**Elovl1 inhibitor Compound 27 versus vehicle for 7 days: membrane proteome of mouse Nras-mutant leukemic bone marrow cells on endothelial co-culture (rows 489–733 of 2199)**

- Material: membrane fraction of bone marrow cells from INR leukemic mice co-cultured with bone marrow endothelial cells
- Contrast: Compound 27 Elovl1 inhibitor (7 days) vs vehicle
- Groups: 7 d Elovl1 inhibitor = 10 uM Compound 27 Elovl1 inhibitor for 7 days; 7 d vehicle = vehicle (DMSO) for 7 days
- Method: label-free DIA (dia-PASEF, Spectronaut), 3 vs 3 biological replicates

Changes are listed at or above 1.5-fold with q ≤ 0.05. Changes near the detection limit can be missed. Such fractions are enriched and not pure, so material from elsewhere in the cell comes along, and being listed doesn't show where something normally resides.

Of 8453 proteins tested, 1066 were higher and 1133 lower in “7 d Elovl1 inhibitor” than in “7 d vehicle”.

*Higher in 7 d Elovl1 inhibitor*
- Lasp1: 2.4×
- Iigp1: 2.4×
- Slc35e1: 2.4×
- Msr1: 2.4×
- Vat1: 2.4×
- Scarb2: 2.4×
- Slc35b3: 2.4×
- Tspan3: 2.4×
- Rps21: 2.4×
- Herc6: 2.4×
- Slco3a1: 2.4×
- Mtcl2: 2.4×
- Phf11: 2.4×
- Lamp1: 2.4×
- Ednrb: 2.4×
- Tmem51: 2.4×
- Utp23: 2.4×
- Mfge8: 2.4×
- Praf2: 2.4×
- Mbnl1: 2.4×
- Irgm1: 2.4×
- Mex3d: 2.4×
- Reck: 2.4×
- Cp: 2.4×
- Mt1: 2.4×
- Itm2c: 2.4×
- Kdelr3: 2.4×
- Pde2a: 2.4×
- Ifit3: 2.4×
- Slc23a2: 2.4×
- She: 2.4×
- Cyfip1: 2.4×
- Afap1l2: 2.4×
- Stxbp1: 2.3×
- Zfyve16: 2.3×
- Slc9a7: 2.3×
- Slc26a2: 2.3×
- Oasl1: 2.3×
- Washc1: 2.3×
- Pigw: 2.3×
- Cd59a: 2.3×
- Wdfy3: 2.3×
- Kdr: 2.3×
- Mest: 2.3×
- Vps29: 2.3×
- Fstl1: 2.3×
- Il4i1: 2.3×
- Kif1c: 2.3×
- Stk25: 2.3×
- Rasa4: 2.3×
- Hck: 2.3×
- Icam1: 2.3×
- Tspan6: 2.3×
- Tlr8: 2.3×
- Cdip1: 2.3×
- Ublcp1: 2.3×
- Clec14a: 2.3×
- Serpinh1: 2.3×
- Tie1: 2.3×
- Ass1: 2.3×
- Gimap5: 2.3×
- Per1: 2.3×
- Lpp: 2.3×
- Mrpl16: 2.3×
- Cln8: 2.3×
- Coro1c: 2.3×
- Nmi: 2.3×
- S1pr2: 2.3×
- F11r: 2.3×
- Pcdh12: 2.3×
- Ephb4: 2.3×
- Sec14l1: 2.3×
- Cd40: 2.3×
- Syngr1: 2.3×
- Tpcn2: 2.3×
- Mcoln1: 2.3×
- Bscl2: 2.2×
- Tlr9: 2.2×
- Vcam1: 2.2×
- Ptprb: 2.2×
- Saysd1: 2.2×
- Lama5: 2.2×
- Rab7b: 2.2×
- Tmem115: 2.2×
- Abcc3: 2.2×
- Tlr13: 2.2×
- Fcer1g: 2.2×
- Ifitm3: 2.2×
- Stat2: 2.2×
- Efr3b: 2.2×
- Bckdk: 2.2×
- Pkdcc: 2.2×
- Nosip: 2.2×
- Clcn7: 2.2×
- Nod1: 2.2×
- Rsad2: 2.2×
- S1pr1: 2.2×
- Mcam: 2.2×
- Metrnl: 2.2×
- Gdpd5: 2.2×
- Myct1: 2.2×
- Klk1b11: 2.2×
- Slc11a2: 2.2×
- Rpl11: 2.2×
- Rnf149: 2.2×
- Ybx3: 2.2×
- Arhgap22: 2.2×
- Il1b: 2.2×
- Ap3d1: 2.2×
- Hyal2: 2.2×
- Lmf2: 2.2×
- Crim1: 2.2×
- Csf1: 2.2×
- Rtp3: 2.2×
- Fmo2: 2.2×
- Cox16: 2.2×
- Mob3c: 2.2×
- Ackr3: 2.2×
- Pros1: 2.2×
- Disp2: 2.2×
- Lims1: 2.2×
- Nrp1: 2.2×

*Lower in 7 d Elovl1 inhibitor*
- Sgf29: 2.6×
- Mpo: 2.6×
- Prc1: 2.6×
- Echs1: 2.6×
- Mapk14: 2.6×
- Mrrf: 2.6×
- Tlcd2: 2.6×
- Rbm7: 2.6×
- Gria3: 2.6×
- Sumo3: 2.6×
- Hemk1: 2.6×
- Rnaseh2b: 2.6×
- Pbk: 2.6×
- Kat2b: 2.6×
- Lmnb2: 2.6×
- Ndufaf7: 2.6×
- Tespa1: 2.6×
- Brd3: 2.6×
- Naf1: 2.6×
- Nr2c1: 2.6×
- Mospd3: 2.6×
- Fmc1: 2.6×
- Ostf1: 2.6×
- Isg20: 2.6×
- Ubash3a: 2.6×
- Aip: 2.5×
- Hnrnpf: 2.5×
- Kdm6a: 2.5×
- Timm8a1: 2.5×
- Mta3: 2.5×
- Pphln1: 2.5×
- Gpd1: 2.5×
- Mmadhc: 2.5×
- Il2ra: 2.5×
- Pdcd4: 2.5×
- Arid2: 2.5×
- Znf608: 2.5×
- Thoc6: 2.5×
- Kansl1: 2.5×
- Nudt1: 2.5×
- Spata13: 2.5×
- Abhd15: 2.5×
- Med28: 2.5×
- Abhd14a: 2.5×
- Rnf169: 2.5×
- Igbp1: 2.5×
- Cntnap1: 2.5×
- Trem3: 2.5×
- Cytip: 2.5×
- Kdm2b: 2.5×
- Cep55: 2.5×
- Yy1: 2.5×
- Txnl4b: 2.5×
- Mst1: 2.5×
- Abhd14b: 2.5×
- Ppa2: 2.5×
- Haus3: 2.5×
- Rbbp8: 2.5×
- Champ1: 2.5×
- Hspa1b: 2.5×
- Nvl: 2.5×
- Dnph1: 2.5×
- Elane: 2.5×
- Znf318: 2.5×
- Dgkg: 2.5×
- Nfrkb: 2.5×
- Kdm3a: 2.5×
- Dtnbp1: 2.5×
- Wdr76: 2.5×
- Snd1: 2.5×
- Ube2t: 2.4×
- Ak3: 2.4×
- Thap4: 2.4×
- Rbbp4: 2.4×
- Tf: 2.4×
- Gca: 2.4×
- Parpbp: 2.4×
- Srek1: 2.4×
- Stard4: 2.4×
- Rhoa: 2.4×
- Smad3: 2.4×
- Samsn1: 2.4×
- Shprh: 2.4×
- H2-DMb1: 2.4×
- Fuca2: 2.4×
- Ncor1: 2.4×
- Ncf4: 2.4×
- Pdxp: 2.4×
- Gatad2b: 2.4×
- L2hgdh: 2.4×
- Rfx1: 2.4×
- Rae1: 2.4×
- Senp7: 2.4×
- Fubp1: 2.4×
- Ftsj3: 2.4×
- Il1r2: 2.4×
- Ptrhd1: 2.4×
- Clpp: 2.4×
- Bcas2: 2.4×
- Rgs14: 2.4×
- Chrac1: 2.4×
- Rbm15: 2.4×
- Bola2: 2.4×
- Amacr: 2.4×
- Rfx5: 2.4×
- Ddx18: 2.4×
- Ddah2: 2.4×
- Klhl36: 2.4×
- Lcn2: 2.4×
- Paxip1: 2.4×
- Elf1: 2.4×
- Pogz: 2.4×
- Tacc1: 2.4×
- Pask: 2.4×
- Aurkb: 2.4×
- Tnrc18: 2.3×
- Ndufb10: 2.3×
- Smchd1: 2.3×
- Pcmt1: 2.3×
- Palm: 2.3×
- Ube2d1: 2.3×
- Pdia5: 2.3×
- Terf2: 2.3×